Butyrylglycine

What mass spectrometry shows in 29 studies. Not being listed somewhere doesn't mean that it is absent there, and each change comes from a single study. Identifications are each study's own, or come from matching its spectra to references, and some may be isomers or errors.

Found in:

- blood serum (Mus musculus); 6 studies
- blood plasma (Homo sapiens); 5 studies
- blood plasma (Mus musculus); 3 studies
- blood serum (Homo sapiens); 2 studies
- skeletal muscle (Bos taurus); 1 study
- liver (Homo sapiens); 1 study
- feces (Homo sapiens); 1 study
- urine (Homo sapiens); 1 study
- lung (Mus musculus); 1 study
- blood (Mus musculus); 1 study
- feces (Mus musculus); 1 study
- urine (Mus musculus); 1 study
- urine (Mus musculus with Clostridium sporogenes); 1 study
- blood plasma (Mus musculus with Plasmodium chabaudi); 1 study
- cecum (Mus musculus with Escherichia coli); 1 study
- cecal contents (Mus musculus); 1 study
- colon mucosa (Mus musculus); 1 study
- extensor digitorum longus muscle (Mus musculus); 1 study
- soleus muscle (Mus musculus); 1 study
- gastrocnemius muscle (Mus musculus); 1 study
- right ventricle (Rattus norvegicus); 1 study
- blood plasma (Rattus norvegicus); 1 study
- feces (microbial community with Homo sapiens); 1 study

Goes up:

- 30 h after C. difficile challenge vs before challenge [cecal content of cefoperazone-treated adult C57BL/6 mice]: 2× (n=7)

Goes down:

- obesity without neuropathy vs lean controls [blood plasma of obese adults vs blood plasma of lean adults without neuropathy]: 1.6× (n=43)
- obese with neuropathy vs lean controls [blood plasma of obese adults vs blood plasma of lean adults without neuropathy]: 1.7× (n=43)
- antibiotic cocktail vs normal drinking water, both exposed to air [serum of adult male C57BL/6J mice]: 2.8× (n=7)
- antibiotics vs control water, both in air [lung tissue of adult male C57BL/6J mice]: 3.8× (n=7)
- pasture-finished vs grain-finished [cooked pectoralis profundus muscle of Black Angus cattle]: 2.2× (n=18)